Rps27l – Small ribosomal subunit protein eS27-like in Mus musculus [Q6ZWY3] (entries 1 to 172 of 344)

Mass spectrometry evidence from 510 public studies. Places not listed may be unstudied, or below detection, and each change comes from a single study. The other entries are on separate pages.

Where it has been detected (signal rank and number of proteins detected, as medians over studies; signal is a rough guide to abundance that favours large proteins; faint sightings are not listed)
• pancreatic cancer organoids [no. 89 of 5100 (1 study)]
• peritoneal macrophages [no. 140 of 6800 (1 study)]
• tenocytes [no. 140 of 6200 (1 study)]
• small cell lung cancer cells [no. 150 of 5700 (1 study)]
• Hepa 1-6 cells [no. 170 of 6100 (2 studies, 110 to 230)]
• hematopoietic progenitor cells [no. 180 of 6600 (1 study)]
• Paneth cells (Mus musculus with Salmonella enterica) [no. 160 of 4600 (1 study)]
• Paneth cells [no. 160 of 4600 (1 study)]
• mast cells [no. 210 of 6600 (1 study)]
• C2C12 cells [no. 230 of 7200 (1 study)]
• IMG microglial cells [no. 260 of 7700 (2 studies, 150 to 370)]
• splenic red pulp macrophages [no. 250 of 6400 (1 study)]
• pluripotent stem cells [no. 270 of 7000 (1 study)]
• pancreatic epithelial cells [no. 240 of 5400 (1 study)]
• Hoxb8 progenitor cells [no. 230 of 4800 (1 study)]
• BMA3.1A7 cells [no. 300 of 5500 (1 study)]
• blood progenitor cells [no. 370 of 8300 (1 study)]
• natural killer cells [no. 280 of 4600 (2 studies, 120 to 440)]
• RIL-175 cells [no. 190 of 1900 (1 study)]
• Hoxb8-derived macrophages [no. 320 of 5100 (2 studies, 110 to 520)]
• peritoneal exudate cells [no. 320 of 4700 (1 study)]
• J774A.1 cells [no. 360 of 5900 (1 study)]
• BV-2 cells [no. 390 of 6200 (3 studies, 330 to 740)]
• RAW264.7 cells [no. 360 of 5300 (3 studies, 320 to 950)]
• abscess interface (Mus musculus with Staphylococcus aureus) [no. 240 of 2200 (1 study)]
• calvarial osteoblasts [no. 360 of 4800 (1 study)]
• small intestine [no. 410 of 6000 (2 studies, 300 to 520)]
• macrophages [no. 390 of 5500 (2 studies, 330 to 460)]
• MIN6 cells [no. 510 of 8300 (1 study)]
• Neuro-2a cells [no. 340 of 3500 (3 studies, 290 to 390)]
• cultured microglia [no. 480 of 7000 (1 study)]
• intestinal juice [no. 110 of 360 (1 study)]
• neural progenitor cells [no. 390 of 4600 (2 studies, 130 to 660)]
• bone marrow inflammatory monocytes [no. 470 of 6700 (1 study)]
• neuroblastoma tumor [no. 530 of 8200 (2 studies, 480 to 580)]
• pancreas [no. 410 of 4800 (4 studies, 170 to 1000)]
• γδT17 cells [no. 470 of 6100 (1 study)]
• dorsal root ganglion [no. 550 of 7900 (3 studies, 530 to 3400)]
• colon (Mus musculus with Citrobacter rodentium) [no. 420 of 4700 (1 study)]
• lung adenocarcinoma cells [no. 460 of 5500 (1 study)]
• CD8+ T cells [no. 500 of 6500 (13 studies, middle half 360 to 740)]
• spinal cord macrophages [no. 590 of 8400 (1 study)]
• C2C12 myotubes [no. 490 of 5400 (2 studies, 300 to 680)]
• embryonic stem cells [no. 480 of 5000 (23 studies, middle half 280 to 820)]
• immortalized bone marrow-derived macrophages [no. 460 of 4800 (4 studies, 320 to 1100)]
• osteoclasts [no. 400 of 3400 (1 study)]
• C2C12 myoblasts [no. 310 of 1700 (1 study)]
• activated T cells [no. 360 of 2300 (1 study)]
• cardiac outflow tract [no. 600 of 6200 (1 study)]
• embryonic fibroblasts [no. 550 of 5000 (21 studies, middle half 370 to 940)]
• leukemia stem cells [no. 610 of 6100 (2 studies, 210 to 1000)]
• neocortex [no. 560 of 5100 (1 study)]
• AML cells [no. 580 of 5600 (1 study)]
• prostate [no. 440 of 3100 (2 studies, 140 to 730)]
• hippocampal neurons [no. 700 of 8000 (1 study)]
• thymus [no. 700 of 7800 (3 studies, 200 to 2200)]
• bone marrow-derived macrophages [no. 590 of 5600 (8 studies, middle half 410 to 890)]
• Ba/F3 cells [no. 560 of 4900 (3 studies, 420 to 2900)]
• muscle-tendon junction [no. 480 of 3400 (1 study)]
• cytotoxic T cells [no. 680 of 6600 (5 studies, 380 to 830)]
• activated B cells [no. 740 of 7800 (2 studies, 470 to 1000)]
• NCU10K cells [no. 500 of 3600 (1 study)]
• granulosa cells [no. 480 of 3200 (1 study)]
• Th2 cells [no. 710 of 7100 (1 study)]
• kidney abscess (Mus musculus with Staphylococcus aureus) [no. 390 of 2100 (1 study)]
• bEnd.3 cells [no. 620 of 5300 (2 studies, 470 to 780)]
• intestinal epithelial cells [no. 760 of 7300 (1 study)]
• kidney glomerulus [no. 840 of 8800 (1 study)]
• preCFU-E bone marrow progenitors [no. 610 of 4400 (1 study)]
• cardiomyocytes [no. 690 of 5500 (1 study)]
• kidney cortex [no. 400 of 1800 (1 study)]
• pericytes [no. 680 of 5000 (1 study)]
• preosteoclasts [no. 720 of 5600 (1 study)]
• E0771 cells [no. 750 of 6000 (1 study)]
• naive CD8+ T cells [no. 670 of 4700 (2 studies, 650 to 700)]
• CD4+ T cells [no. 770 of 6100 (7 studies, 220 to 1300)]
• hepatoma cells [no. 920 of 8600 (1 study)]
• LM3 cells [no. 780 of 5800 (1 study)]
• pre-B cells [no. 580 of 3000 (2 studies, 300 to 860)]
• cancer-associated fibroblasts [no. 800 of 5500 (1 study)]
• CGR8 cells [no. 840 of 6000 (1 study)]
• liver [no. 780 of 4800 (71 studies, middle half 530 to 1300)]
• cortical GFP-negative cells [no. 760 of 4700 (1 study)]
• microglia [no. 880 of 6100 (8 studies, middle half 640 to 1000)]
• hippocampal CA pyramidal cell layer [no. 700 of 3800 (1 study)]
• Hoxb8-derived neutrophils [no. 720 of 3900 (1 study)]
• embryonic cerebral cortex [no. 900 of 6200 (2 studies, 590 to 1200)]
• intestinal organoids [no. 840 of 5300 (2 studies, 380 to 1300)]
• tendon [no. 700 of 3600 (1 study)]
• Pfa1 embryonic fibroblasts [no. 520 of 1900 (1 study)]
• bone marrow [no. 790 of 4400 (4 studies, 240 to 1400)]
• reprogrammed hepatocytes [no. 740 of 3800 (1 study)]
• ileum [no. 740 of 3800 (2 studies, 630 to 850)]
• bone marrow-derived dendritic cells [no. 640 of 2900 (2 studies, 440 to 840)]
• mammary tumor cells [no. 630 of 2800 (2 studies, 560 to 710)]
• preMegE bone marrow progenitors [no. 790 of 4200 (1 study)]
• pancreatic islets [no. 900 of 5500 (5 studies, 340 to 1300)]
• kidney tubules [no. 980 of 6100 (2 studies, 920 to 1000)]
• lineage-negative bone marrow cells [no. 810 of 4000 (1 study)]
• astrocytes [no. 1100 of 6800 (2 studies, 600 to 1600)]
• NIH-3T3 cells [no. 870 of 4300 (9 studies, middle half 440 to 970)]
• anterior presomitic mesoderm [no. 1200 of 7500 (1 study)]
• cortical projection neurons [no. 510 of 1400 (1 study)]
• distal colon [no. 1000 of 6000 (1 study)]
• CT26 cells [no. 620 of 2100 (1 study)]
• head [no. 1000 of 5800 (1 study)]
• round spermatids [no. 990 of 5200 (1 study)]
• gonadal white adipocytes [no. 1200 of 7600 (1 study)]
• hepatocytes [no. 1000 of 5300 (4 studies, 650 to 2200)]
• adipose tissue [no. 1100 of 6500 (1 study)]
• dentate gyrus granule cell layer [no. 850 of 3700 (1 study)]
• retinal progenitor cells [no. 980 of 4700 (1 study)]
• somites [no. 1200 of 7500 (1 study)]
• 8-cell embryo [no. 900 of 3900 (2 studies, 810 to 980)]
• colon [no. 890 of 3700 (8 studies, middle half 480 to 1600)]
• proximal colon [no. 1100 of 5900 (1 study)]
• primary myoblasts [no. 1000 of 5000 (2 studies, 1000 to 1100)]
• glomerulus [no. 1100 of 5100 (4 studies, 690 to 1300)]
• paw skin [no. 1300 of 6900 (2 studies, 870 to 1600)]
• bone marrow monocytes [no. 970 of 4100 (1 study)]
• alveolar macrophages [no. 970 of 4000 (1 study)]
• posterior presomitic mesoderm [no. 1300 of 7400 (1 study)]
• bone marrow-derived dendritic cells (Mus musculus with Murine coronavirus) [no. 780 of 2600 (1 study)]
• testis [no. 1100 of 5200 (7 studies, 580 to 2600)]
• lung tumor [no. 1000 of 4400 (1 study)]
• skin [no. 830 of 2700 (3 studies, 410 to 920)]
• neural stem cells [no. 1000 of 4000 (3 studies, 330 to 1700)]
• gastrocnemius muscle [no. 990 of 3800 (4 studies, 680 to 1800)]
• epididymal white adipose tissue [no. 1200 of 5500 (4 studies, 480 to 1800)]
• stomach [no. 1400 of 7700 (3 studies, 1100 to 1800)]
• spinal cord stem cell cultures [no. 1200 of 4900 (1 study)]
• primary hepatocytes [no. 1200 of 4900 (2 studies, 980 to 1300)]
• Y1 cells [no. 960 of 3400 (1 study)]
• CLU177 cells [no. 1100 of 4100 (1 study)]
• embryo [no. 1200 of 5400 (2 studies, 920 to 1600)]
• left ventricle [no. 1200 of 4900 (4 studies, 590 to 1800)]
• brown adipose tissue [no. 1300 of 5300 (4 studies, 820 to 1600)]
• late 1-cell embryo [no. 1300 of 5200 (2 studies, 1100 to 1500)]
• tibialis anterior muscle [no. 770 of 1900 (2 studies, 550 to 1000)]
• spleen T cells [no. 1000 of 3300 (1 study)]
• cortical astrocytes [no. 610 of 1200 (1 study)]
• large intestine [no. 1500 of 7300 (1 study)]
• full-grown oocytes [no. 840 of 2200 (1 study)]
• oocytes [no. 1100 of 3600 (3 studies, 980 to 1200)]
• right atrium [no. 1400 of 5500 (2 studies)]
• skeletal muscle [no. 1100 of 3600 (11 studies, middle half 700 to 1700)]
• left atrium [no. 1300 of 5300 (2 studies, 1300 to 1400)]
• peritoneal mast cells [no. 1300 of 4700 (1 study)]
• MII oocytes [no. 1300 of 5200 (3 studies, 1100 to 1600)]
• T-cell blasts [no. 1200 of 4100 (1 study)]
• LLC cells [no. 1400 of 5500 (1 study)]
• GT1-7 cells [no. 1100 of 3700 (1 study)]
• colon epithelial cells [no. 1300 of 4700 (3 studies, 1100 to 5000)]
• cerebral cortex [no. 1400 of 5500 (6 studies, 550 to 4100)]
• B16 cells [no. 1400 of 5600 (1 study)]
• gastruloids [no. 1300 of 5000 (1 study)]
• iKras PDAC cells [no. 1400 of 5100 (1 study)]
• lacrimal gland [no. 730 of 1500 (1 study)]
• intestine [no. 1700 of 7800 (2 studies, 1100 to 2300)]
• right ventricle [no. 1300 of 4900 (3 studies, 560 to 1600)]
• lung [no. 1500 of 6300 (12 studies, middle half 1100 to 1900)]
• cardiac endothelial cells [no. 910 of 2100 (1 study)]
• hippocampus [no. 1500 of 6000 (15 studies, middle half 1200 to 1800)]
• spleen [no. 1700 of 7000 (10 studies, middle half 1300 to 2000)]
• jejunum [no. 1500 of 5400 (3 studies, 1400 to 3200)]
• reticulocytes [no. 900 of 2000 (1 study)]
• sciatic nerve [no. 1700 of 6700 (4 studies, 1400 to 2000)]
• Th17 cells [no. 1100 of 3100 (1 study)]
• 3T3-L1 adipocytes [no. 950 of 2200 (1 study)]
• lung neutrophils [no. 1300 of 4200 (1 study)]
• kidney medullary cells [no. 1300 of 4200 (1 study)]
• spleen B cells [no. 1600 of 5900 (2 studies, 1400 to 1900)]